Title: Proteins enriched or depleted in the mitochondrial fraction relative to whole cells of Paradiplonema papillatum [1-138 of 553]

The marine diplonemid Paradiplonema papillatum was fractionated by nitrogen cavitation and sucrose step-gradient centrifugation. The mitochondria-enriched interface fraction is compared here with digests of whole cells. Proteins higher in the fraction are candidates for mitochondrial localization, and those lower are mainly found elsewhere in the cell.

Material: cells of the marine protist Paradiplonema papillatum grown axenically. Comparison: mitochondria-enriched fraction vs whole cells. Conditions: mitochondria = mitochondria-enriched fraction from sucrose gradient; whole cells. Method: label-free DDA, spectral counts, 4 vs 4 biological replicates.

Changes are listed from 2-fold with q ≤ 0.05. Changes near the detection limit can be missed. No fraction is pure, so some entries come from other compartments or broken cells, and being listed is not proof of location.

Of 2322 proteins tested, 58 were higher and 495 lower in “mitochondria” than in “whole cells”.

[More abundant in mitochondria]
{"gene or accession": "DIPPA_29640.mRNA.1", "description": "", "factor": "15x", "q": 0.005}
{"gene or accession": "DIPPA_30504.mRNA.1", "description": "hypothetical protein", "factor": "13x", "q": 0.0007}
{"gene or accession": "DIPPA_13136.mRNA.1", "description": "putative structural maintenance of chromosome (SMC) family protein", "factor": "11x", "q": 0.001}
{"gene or accession": "DIPPA_02050.mRNA.1", "description": "calmodulin-like protein containing EF hand domain", "factor": "10x", "q": 0.02}
{"gene or accession": "DIPPA_01289.mRNA.1", "description": "LETM1 and EF-hand domain-containing protein anon-60Da mitochondrial", "factor": "9.3x", "q": 0.004}
{"gene or accession": "DIPPA_55116.mRNA.1", "description": "Acyl-CoA dehydrogenase family member 9, mitochondrial-like", "factor": "9.1x", "q": 0.005}
{"gene or accession": "DIPPA_33226.mRNA.1", "description": "3-isopropylmalate dehydrogenase", "factor": "8.7x", "q": 0.006}
{"gene or accession": "DIPPA_35005.mRNA.1", "description": "Acetolactate synthase, mitochondrial", "factor": "8.3x", "q": 0.001}
{"gene or accession": "DIPPA_08929.mRNA.1", "description": "", "factor": "8.1x", "q": 0.004}
{"gene or accession": "DIPPA_27632.mRNA.1", "description": "hypothetical protein", "factor": "7.7x", "q": 0.004}
{"gene or accession": "DIPPA_20250.mRNA.1", "description": "hypothetical protein", "factor": "7.6x", "q": 0.02}
{"gene or accession": "DIPPA_25722.mRNA.1", "description": "glutathione-S-transferase/glutaredoxin", "factor": "7.1x", "q": 0.006}
{"gene or accession": "DIPPA_31280.mRNA.1", "description": "hypothetical protein", "factor": "7.1x", "q": 0.008}
{"gene or accession": "DIPPA_21804.mRNA.1", "description": "Periplasmic beta-glucosidase", "factor": "6.9x", "q": 0.03}
{"gene or accession": "DIPPA_04885.mRNA.1", "description": "Myosin heavy chain kinase A", "factor": "6.9x", "q": 0.01}
{"gene or accession": "DIPPA_00021.mRNA.1", "description": "ATP-dependent protease ATPase subunit HslU1", "factor": "6.7x", "q": 0.005}
{"gene or accession": "DIPPA_30212.mRNA.1", "description": "Mitochondrial substrate carrier family protein ucpB", "factor": "6.5x", "q": 0.01}
{"gene or accession": "DIPPA_18967.mRNA.1", "description": "Probable mitochondrial 2-oxoglutarate/malate carrier protein", "factor": "6.5x", "q": 0.01}
{"gene or accession": "DIPPA_09710.mRNA.1", "description": "Probable E3 ubiquitin-protein ligase HERC2", "factor": "6.5x", "q": 0.04}
{"gene or accession": "DIPPA_06187.mRNA.1", "description": "Oxygen-dependent coproporphyrinogen-III oxidase", "factor": "6.2x", "q": 0.02}
{"gene or accession": "DIPPA_06740.mRNA.1", "description": "", "factor": "6.2x", "q": 0.01}
{"gene or accession": "DIPPA_29120.mRNA.1", "description": "hypothetical protein", "factor": "6.1x", "q": 0.006}
{"gene or accession": "DIPPA_25172.mRNA.1", "description": "", "factor": "6x", "q": 0.002}
{"gene or accession": "DIPPA_34541.mRNA.1", "description": "hypothetical protein", "factor": "5.9x", "q": 0.01}
{"gene or accession": "DIPPA_17675.mRNA.1", "description": "hypothetical protein TM35_000312300", "factor": "5.8x", "q": 0.04}
{"gene or accession": "DIPPA_14883.mRNA.1", "description": "Beta-galactosidase 15", "factor": "5.6x", "q": 0.03}
{"gene or accession": "DIPPA_33891.mRNA.1", "description": "calmodulin-like protein containing EF hand domain", "factor": "5.3x", "q": 0.04}
{"gene or accession": "DIPPA_16912.mRNA.1", "description": "", "factor": "5.3x", "q": 0.02}
{"gene or accession": "DIPPA_01866.mRNA.1", "description": "", "factor": "5x", "q": 0.05}
{"gene or accession": "DIPPA_15092.mRNA.1", "description": "hypothetical protein", "factor": "5x", "q": 0.02}
{"gene or accession": "DIPPA_20258.mRNA.1", "description": "hypothetical protein", "factor": "4.3x", "q": 0.05}
{"gene or accession": "DIPPA_01534.mRNA.1", "description": "Ribokinase", "factor": "4.1x", "q": 0.008}
{"gene or accession": "DIPPA_35274.mRNA.1", "description": "calmodulin-like protein containing EF hand domain", "factor": "4.1x", "q": 0.02}
{"gene or accession": "DIPPA_15698.mRNA.1", "description": "Protein transport protein Sec61 subunit alpha", "factor": "3.7x", "q": 0.003}
{"gene or accession": "DIPPA_27574.mRNA.1", "description": "", "factor": "3.6x", "q": 0.03}
{"gene or accession": "TR84943__c4_g1_i1__m.17116", "description": "#MITO 3 Cello,Mitoprot,HMMTOP #PFAM - #BLASTP_UNIREF90 -", "factor": "3.6x", "q": 0.03}
{"gene or accession": "DIPPA_12745.mRNA.1", "description": "3-isopropylmalate dehydratase", "factor": "3.5x", "q": 0.01}
{"gene or accession": "DIPPA_22360.mRNA.1", "description": "hypothetical protein", "factor": "3.4x", "q": 0.007}
{"gene or accession": "DIPPA_24638.mRNA.1", "description": "Electron transfer flavoprotein-ubiquinone oxidoreductase mitochondrial", "factor": "3x", "q": 0.02}
{"gene or accession": "DIPPA_24788.mRNA.1", "description": "Myosin heavy chain kinase B", "factor": "3x", "q": 0.006}
{"gene or accession": "DIPPA_70045.mRNA.1", "description": "delta 1-pyrroline-5-carboxylate synthase", "factor": "2.9x", "q": 0.02}
{"gene or accession": "DIPPA_10570.mRNA.1", "description": "NADH-cytochrome b5 reductase-like protein", "factor": "2.9x", "q": 0.01}
{"gene or accession": "DIPPA_08343.mRNA.1", "description": "Prolycopene isomerase chloroplastic", "factor": "2.8x", "q": 0.005}
{"gene or accession": "DIPPA_11802.mRNA.1", "description": "", "factor": "2.6x", "q": 0.02}

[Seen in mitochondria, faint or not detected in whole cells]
{"gene or accession": "DIPPA_22214.mRNA.1", "name": "DNA polymerase I PolI-dipl (PolIBCD )", "replicates detected": "4/4"}
{"gene or accession": "DIPPA_08232.mRNA.1", "name": "", "replicates detected": "4/4"}
{"gene or accession": "DIPPA_23823.mRNA.1", "name": "", "replicates detected": "4/4"}
{"gene or accession": "DIPPA_13310.mRNA.1", "name": "Fatty acid amide hydrolase 1", "replicates detected": "4/4"}

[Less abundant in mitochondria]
{"id": "DIPPA_23635.mRNA.1", "description": "Fatty acid synthase subunit beta (FAS I)", "factor": "110x", "q": "7e-06"}
{"id": "DIPPA_23023.mRNA.1", "description": "S-adenosylmethionine synthase", "factor": "98x", "q": "1e-05"}
{"id": "DIPPA_12141.mRNA.1", "description": "Elongation factor 2", "factor": "93x", "q": "5e-05"}
{"id": "DIPPA_24804.mRNA.1", "description": "", "factor": "88x", "q": "3e-06"}
{"id": "DIPPA_13427.mRNA.1", "description": "", "factor": "76x", "q": "6e-06"}
{"id": "DIPPA_14793.mRNA.1", "description": "Polyadenylate-binding protein cytoplasmic and nuclear", "factor": "56x", "q": "4e-06"}
{"id": "DIPPA_35723.mRNA.1", "description": "Uncharacterized RNA-binding protein C328.05", "factor": "54x", "q": "4e-06"}
{"id": "DIPPA_34874.mRNA.1", "description": "", "factor": "45x", "q": "3e-05"}
{"id": "DIPPA_07834.mRNA.1", "description": "40S ribosomal protein S1-A", "factor": "45x", "q": "2e-05"}
{"id": "DIPPA_33173.mRNA.1", "description": "DEAD-box ATP-dependent RNA helicase 8", "factor": "45x", "q": "2e-05"}
{"id": "DIPPA_34173.mRNA.1", "description": "Transaldolase 1", "factor": "44x", "q": 0.001}
{"id": "DIPPA_23181.mRNA.1", "description": "", "factor": "42x", "q": "2e-05"}
{"id": "DIPPA_33563.mRNA.1", "description": "Isocitrate dehydrogenase 2", "factor": "42x", "q": 0.005}
{"id": "DIPPA_05719.mRNA.1", "description": "hypothetical protein", "factor": "40x", "q": 0.0005}
{"id": "DIPPA_04599.mRNA.1", "description": "Serine hydroxymethyltransferase 4", "factor": "39x", "q": "9e-05"}
{"id": "DIPPA_04546.mRNA.1", "description": "Staphylococcal nuclease domain-containing protein 1", "factor": "39x", "q": 0.0002}
{"id": "DIPPA_18294.mRNA.1", "description": "Glyceraldehyde-3-phosphate dehydrogenase", "factor": "35x", "q": "2e-05"}
{"id": "DIPPA_00946.mRNA.1", "description": "Quinone oxidoreductase", "factor": "34x", "q": "8e-06"}
{"id": "DIPPA_28762.mRNA.1", "description": "", "factor": "33x", "q": "3e-06"}
{"id": "DIPPA_04617.mRNA.1", "description": "6-phosphogluconate dehydrogenase decarboxylating", "factor": "32x", "q": 0.0001}
{"id": "DIPPA_14260.mRNA.1", "description": "", "factor": "28x", "q": "2e-05"}
{"id": "DIPPA_05673.mRNA.1", "description": "60S ribosomal protein L10", "factor": "28x", "q": 0.0001}
{"id": "DIPPA_32269.mRNA.1", "description": "hypothetical protein", "factor": "28x", "q": 0.0002}
{"id": "DIPPA_30351.mRNA.1", "description": "", "factor": "27x", "q": "3e-05"}
{"id": "DIPPA_12515.mRNA.1", "description": "Small glutamine-rich tetratricopeptide repeat-containing protein", "factor": "26x", "q": "1e-05"}
{"id": "DIPPA_24026.mRNA.1", "description": "", "factor": "26x", "q": "3e-05"}
{"id": "DIPPA_07837.mRNA.1", "description": "40S ribosomal protein S10-1", "factor": "26x", "q": 0.0001}
{"id": "DIPPA_27868.mRNA.1", "description": "", "factor": "26x", "q": "3e-05"}
{"id": "DIPPA_05931.mRNA.1", "description": "", "factor": "25x", "q": 0.002}
{"id": "DIPPA_02869.mRNA.1", "description": "Ribonucleoside-diphosphate reductase large subunit", "factor": "24x", "q": "2e-05"}
{"id": "DIPPA_27907.mRNA.1", "description": "Superoxide dismutase", "factor": "23x", "q": 0.0003}
{"id": "DIPPA_00907.mRNA.1", "description": "", "factor": "22x", "q": 0.0009}
{"id": "DIPPA_21522.mRNA.1", "description": "40S ribosomal protein S16", "factor": "22x", "q": 0.0002}
{"id": "DIPPA_09584.mRNA.1", "description": "Chaperone protein ClpB1", "factor": "21x", "q": "2e-05"}
{"id": "DIPPA_11297.mRNA.1", "description": "", "factor": "20x", "q": 0.0008}
{"id": "DIPPA_33869.mRNA.1", "description": "Kinesin heavy chain", "factor": "20x", "q": 0.0001}
{"id": "DIPPA_02990.mRNA.1", "description": "Thioredoxin H-type", "factor": "20x", "q": "6e-05"}
{"id": "DIPPA_10221.mRNA.1", "description": "hypothetical protein", "factor": "19x", "q": 0.002}
{"id": "DIPPA_27155.mRNA.1", "description": "Polyadenylate-binding protein cytoplasmic and nuclear", "factor": "19x", "q": 0.0006}
{"id": "DIPPA_18314.mRNA.1", "description": "Putative G3BP-like protein", "factor": "18x", "q": 0.0002}
{"id": "DIPPA_30382.mRNA.1", "description": "", "factor": "17x", "q": 0.0001}
{"id": "DIPPA_11424.mRNA.1", "description": "Cystatin-A2", "factor": "16x", "q": 0.0001}
{"id": "DIPPA_19148.mRNA.1", "description": "", "factor": "16x", "q": 0.0002}
{"id": "DIPPA_30772.mRNA.1", "description": "", "factor": "15x", "q": 0.0002}
{"id": "DIPPA_20787.mRNA.1", "description": "", "factor": "15x", "q": 0.0006}

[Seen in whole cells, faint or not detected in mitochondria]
{"id": "DIPPA_32821.mRNA.1", "protein": "Myosin-I heavy chain", "replicates detected": "4/4"}
{"id": "DIPPA_07820.mRNA.1", "protein": "Aconitate hydratase 3 mitochondrial", "replicates detected": "4/4"}
{"id": "DIPPA_21793.mRNA.1", "protein": "Probable ATP-citrate synthase", "replicates detected": "4/4"}
{"id": "DIPPA_03893.mRNA.1", "protein": "Cell division cycle protein 48 homolog", "replicates detected": "4/4"}
{"id": "DIPPA_06821.mRNA.1", "protein": "Heat shock 70 kDa protein 14", "replicates detected": "4/4"}
{"id": "DIPPA_11052.mRNA.1", "protein": "", "replicates detected": "4/4"}
{"id": "DIPPA_21452.mRNA.1", "protein": "Acetyl-CoA carboxylase 1", "replicates detected": "4/4"}
{"id": "DIPPA_12372.mRNA.1", "protein": "", "replicates detected": "4/4"}
{"id": "DIPPA_01198.mRNA.1", "protein": "", "replicates detected": "4/4"}
{"id": "DIPPA_18917.mRNA.1", "protein": "Clathrin heavy chain", "replicates detected": "4/4"}
{"id": "DIPPA_06919.mRNA.1", "protein": "hypothetical protein", "replicates detected": "4/4"}
{"id": "DIPPA_13474.mRNA.1", "protein": "ERBB-3 BINDING PROTEIN 1", "replicates detected": "4/4"}
{"id": "DIPPA_31861.mRNA.1", "protein": "T-complex protein 1 subunit gamma", "replicates detected": "4/4"}
{"id": "DIPPA_16498.mRNA.1", "protein": "", "replicates detected": "4/4"}
{"id": "DIPPA_08914.mRNA.1", "protein": "ATP-dependent RNA helicase DDX60", "replicates detected": "4/4"}
{"id": "DIPPA_10947.mRNA.1", "protein": "Phosphoenolpyruvate carboxykinase", "replicates detected": "4/4"}
{"id": "DIPPA_02852.mRNA.1", "protein": "T-complex protein 1 subunit eta", "replicates detected": "4/4"}
{"id": "DIPPA_20803.mRNA.1", "protein": "hypothetical protein", "replicates detected": "4/4"}
{"id": "DIPPA_15475.mRNA.1", "protein": "Phosphoenolpyruvate carboxykinase", "replicates detected": "4/4"}
{"id": "DIPPA_10363.mRNA.1", "protein": "Hsp70-Hsp90 organizing protein 3", "replicates detected": "4/4"}
{"id": "DIPPA_31049.mRNA.1", "protein": "", "replicates detected": "4/4"}
{"id": "DIPPA_16334.mRNA.1", "protein": "Aldose reductase B", "replicates detected": "4/4"}
{"id": "DIPPA_31383.mRNA.1", "protein": "", "replicates detected": "4/4"}
{"id": "DIPPA_20291.mRNA.1", "protein": "T-complex protein 1 subunit alpha", "replicates detected": "4/4"}
{"id": "DIPPA_20584.mRNA.1", "protein": "", "replicates detected": "4/4"}
{"id": "DIPPA_34053.mRNA.1", "protein": "Acetyl-CoA carboxylase", "replicates detected": "4/4"}
{"id": "DIPPA_08536.mRNA.1", "protein": "", "replicates detected": "4/4"}
{"id": "DIPPA_07327.mRNA.1", "protein": "T-complex protein 1 subunit beta", "replicates detected": "4/4"}
{"id": "DIPPA_15213.mRNA.1", "protein": "T-complex protein 1 subunit delta", "replicates detected": "4/4"}
{"id": "DIPPA_07010.mRNA.1", "protein": "conserved hypothetical protein", "replicates detected": "4/4"}
{"id": "DIPPA_31884.mRNA.1", "protein": "Probable eukaryotic initiation factor 4A", "replicates detected": "4/4"}
{"id": "DIPPA_22516.mRNA.1", "protein": "Phosphoribosylaminoimidazole-succinocarboxamide synthase", "replicates detected": "4/4"}
{"id": "DIPPA_16694.mRNA.1", "protein": "Probable UDP-galactopyranose mutase", "replicates detected": "4/4"}
{"id": "DIPPA_04140.mRNA.1", "protein": "Polypyrimidine tract-binding protein homolog 3", "replicates detected": "4/4"}
{"id": "DIPPA_32536.mRNA.1", "protein": "", "replicates detected": "4/4"}
{"id": "DIPPA_30173.mRNA.1", "protein": "Adenosine kinase", "replicates detected": "4/4"}
{"id": "DIPPA_14118.mRNA.1", "protein": "", "replicates detected": "4/4"}
{"id": "DIPPA_11681.mRNA.1", "protein": "Glutathione-independent glyoxalase HSP31", "replicates detected": "4/4"}
{"id": "DIPPA_25346.mRNA.1", "protein": "Acyl-CoA-binding protein", "replicates detected": "4/4"}
{"id": "DIPPA_19654.mRNA.1", "protein": "40S ribosomal protein S4", "replicates detected": "4/4"}
{"id": "DIPPA_07332.mRNA.1", "protein": "Tryptophan 2 3-dioxygenase 2", "replicates detected": "4/4"}
{"id": "DIPPA_30862.mRNA.1", "protein": "40S ribosomal protein S4", "replicates detected": "4/4"}
{"id": "DIPPA_26600.mRNA.1", "protein": "T-complex protein 1 subunit zeta 1", "replicates detected": "4/4"}
{"id": "DIPPA_34873.mRNA.1", "protein": "14-3-3 protein 2", "replicates detected": "4/4"}
{"id": "DIPPA_03297.mRNA.1", "protein": "Transketolase", "replicates detected": "4/4"}

Proteins higher in the mitochondrial fraction include inner-membrane carriers (a 2-oxoglutarate/malate carrier and an uncoupling-type carrier), a LETM1-like protein and an ACAD9-like acyl-CoA dehydrogenase. Also higher are branched-chain amino acid enzymes (3-isopropylmalate dehydrogenase, acetolactate synthase), coproporphyrinogen oxidase and the HslU protease subunit. Cytosolic translation factors, ribosomal proteins, fatty acid synthase, S-adenosylmethionine synthase and glycolytic and pentose-phosphate enzymes are strongly depleted; Sec61 alpha is also higher, indicating that endoplasmic reticulum co-sediments with the mitochondria.